Title: ADK3 (Adenylate kinase 3) in Chlamydomonas reinhardtii [A8JDN2]

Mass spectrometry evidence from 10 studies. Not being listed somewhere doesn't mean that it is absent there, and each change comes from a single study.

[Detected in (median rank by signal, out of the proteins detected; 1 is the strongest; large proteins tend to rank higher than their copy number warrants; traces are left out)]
- cultured cells [no. 400 of 1900 (9 studies, middle half 230 to 410)]

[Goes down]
- 0.2 M NaCl for 18 h vs time-matched control without added NaCl [cultures of Chlamydomonas reinhardtii low-starch strain CC-4325 sta1-1 grown in TAP medium]: 1.4x (n=2)

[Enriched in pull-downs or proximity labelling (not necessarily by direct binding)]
- HA-tagged uL5 pull-down (chloramphenicol) vs untagged control pull-down [anti-HA pull-downs from Chlamydomonas reinhardtii cells]: 11x (n=3)
- HA-tagged uS3 pull-down (chloramphenicol) vs wild-type untagged control pull-down [anti-HA pull-downs from Chlamydomonas reinhardtii cells]: 12x (n=3)